# Equus caballus LHPP, phospholysine phosphohistidine inorganic pyrophosphate phosphatase

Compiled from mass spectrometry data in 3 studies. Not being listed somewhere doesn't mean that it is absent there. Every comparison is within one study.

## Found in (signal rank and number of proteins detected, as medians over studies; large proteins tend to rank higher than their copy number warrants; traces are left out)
right ventricle	#1100 of 4600 (1 study)
left atrium	#1200 of 3800 (2 studies, 1100 to 1400)
right atrium	#1400 of 3900 (2 studies, 1300 to 1600)
left ventricle	#1400 of 3600 (2 studies, 1300 to 1600)

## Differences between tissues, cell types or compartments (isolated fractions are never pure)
superficial digital flexor tendon vs common digital extensor tendon, in Equus caballus: 1.8x lower (n=19)